**Sus scrofa XP_003134070.2 28S ribosomal protein S36, mitochondrial**

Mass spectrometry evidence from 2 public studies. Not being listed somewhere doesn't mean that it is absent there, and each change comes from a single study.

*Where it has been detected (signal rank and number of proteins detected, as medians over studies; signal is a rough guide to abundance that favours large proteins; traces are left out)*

  heart: no. 430 of 1300 (2 studies, 380 to 480)
  skeletal muscle (thigh): no. 770 of 1700 (1 study)
  skeletal muscle (upper arm): no. 770 of 1600 (1 study)
  skeletal muscle: no. 950 of 1800 (2 studies, 710 to 1200)

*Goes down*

  DMD exon 52 deletion vs wild type, younger than 1 week — skeletal muscle of domestic pigs — 2.3-fold (n=4)